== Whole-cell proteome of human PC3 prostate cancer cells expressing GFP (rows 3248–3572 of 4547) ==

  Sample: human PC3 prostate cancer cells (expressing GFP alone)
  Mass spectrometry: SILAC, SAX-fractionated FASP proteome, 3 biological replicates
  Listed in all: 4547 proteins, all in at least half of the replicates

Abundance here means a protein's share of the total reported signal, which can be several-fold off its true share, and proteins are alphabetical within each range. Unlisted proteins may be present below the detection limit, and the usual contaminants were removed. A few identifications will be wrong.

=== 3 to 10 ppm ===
  AATF
  ABHD16A
  ABHD6
  ABT1
  ADH6
  ADPGK
  AGFG1
  AJUBA
  ALG8
  AMPD3
  ANK3
  ANKFY1
  ANKLE2
  APPL1
  ARAP1
  ARHGAP17
  ARHGAP35
  ARHGEF18
  ARL6
  ARMT1
  ASCC1
  ASF1A
  ASS1
  ATP11C
  BAIAP2L1
  BAZ1A
  BCL10
  BCL2L13
  BLTP3B
  BRAT1
  BRD8
  C1orf174
  CALCOCO2
  CANT1
  CASP3
  CC2D1B
  CCDC12
  CCDC25
  CCDC43
  CCN2
  CCNT1
  CD99L2
  CDAN1
  CDH1
  CDK4
  CETN3
  CHAMP1
  CHKA
  CKB
  CLOCK
  CMC2
  CMYA5
  COA7
  COG1
  COMMD2
  COPS7A
  COQ8A
  CORO7/PAM16
  COX11
  CPPED1
  CPSF4
  CPTP
  CPVL
  CRBN
  CSNK1D/CSNK1E
  CSTF2
  CSTF2T
  CWC22
  DCAF1
  DCBLD2
  DCTN5
  DDX24
  DDX31
  DDX51
  DFFB
  DHX57
  DNAJB12
  DNAJB2
  DOHH
  EED
  EFL1
  EHD3
  EIF4EBP1
  ELP3
  ELP4
  ERC1
  ERCC3
  ERCC6L
  ERMP1
  ESF1
  EXOSC5
  EXOSC7
  FAM83H
  FARS2
  FIBP
  FKBP5
  FNTB
  FOSL1
  FXR2
  GGA3
  GINS3
  GINS4
  GK/GK3
  GLMN
  GMPR2
  GPATCH4
  GRIPAP1
  GRK2
  GRM1
  GTF2H1
  GTF3C4
  HACL1
  HEATR3
  HECTD4
  HGFAC
  HID1
  HSDL1
  HSPG2
  IBA57
  INTS1
  INTS6
  IPO8
  IRF2BP1
  ISY1
  ISYNA1
  ITFG1
  ITM2B
  ITPK1
  ITPR1
  JAG1
  KIF1B
  KIF3B
  LAMC1
  LAMC2
  LAMTOR3
  LEMD3
  LEO1
  LRIF1
  LSM12
  M6PR
  MAGOH
  MAP3K20
  MAPKAPK2
  MAPRE2
  MB21D2
  MBD3
  MED1
  MEPCE
  MFN2
  MGMT
  MIEN1
  MINDY3
  MMAB
  MMGT1
  MRPL1
  MRPL15
  MRPL24
  MRPL50
  MRPL55
  MRPL9
  MRPS24
  MRPS30
  MSRA
  MTHFD1L
  MTPAP
  MYO5C
  NAA30
  NCDN
  NDE1/NDEL1
  NEK7
  NEK9
  NELFA
  NFYC
  NHLRC2
  NIPBL
  NLE1
  NLN
  NMNAT1
  NOB1
  NRM
  NSMCE3
  NSUN5
  NUDT15
  NUDT16L1
  NUFIP2
  NUP35
  NUP42
  OBSL1
  ORMDL1/ORMDL2
  PALS2
  PARN
  PATL1
  PCYT2
  PDCD6IP
  PDPK1/PDPK2P
  PEX3
  PHKA1
  PHKB
  PI4KA
  PIP4P2
  PKN1
  PNMA1
  POLA1
  POLR3B
  POLRMT
  PPL
  PPP1R13L
  PPP4R2
  PPP6R2
  PPWD1
  PRKAB2
  PTS
  PXDN
  PXK
  PYGM
  RAB29
  RAB34
  RAB3A
  RAD18
  RALGAPB
  RALGPS2/RALGPS1
  RBM15B
  REEP3
  RFC1
  RGS10
  RIGI
  RIOX1
  RMND5A
  RNF114
  RNF40
  RP2
  RPAP1
  RPS19BP1
  RPS6KA4
  RPTOR
  RRP7A/RRP7BP
  RSL24D1
  RSRC2
  RUSF1
  RWDD1
  SAR1B
  SCARB1
  SDC2
  SDF2
  SEMA7A
  SENP3
  SERINC3
  SERPINB7
  SESN1
  SFSWAP
  SGO2
  SGPP1
  SIPA1L1
  SIRT2
  SLC25A16
  SLC25A32
  SLC35B2
  SLFN5
  SLX9
  SMAD4
  SMYD3
  SNAPIN
  SNX8
  SOD3
  SORBS3
  SPAG7
  SPTBN2
  SPTSSB
  SRGAP2
  SRPK2
  SRSF4
  STBD1
  STYX
  SUMF1
  SUMF2
  SYNM
  TAP2
  TASOR
  TAX1BP1
  TBC1D24
  TBCCD1
  TBK1
  TBXAS1
  TFB1M
  THEM4
  TIGAR
  TIMM21
  TIMM29
  TMEM165
  TMEM201
  TMEM41B
  TMEM87B
  TOLLIP
  TOR1A
  TRAPPC4
  TRAPPC6B
  TRIM32
  TRIM56
  TRIP11
  TRMT11
  TRRAP
  TSEN2
  TUBGCP4
  TXLNG
  TYSND1
  UBE2J2
  UBP1
  UBTD1/UBTD2
  UNK
  UPF3B
  URB1
  VAC14
  VAV2
  VIPAS39
  VIRMA
  VMP1
  WASH6P/WASH3P/WASH2P/…
  WDR4
  YOD1
  YTHDF1
  ZBTB8OS
  ZC2HC1A
  ZFPL1
  ZMYM4
  ZWINT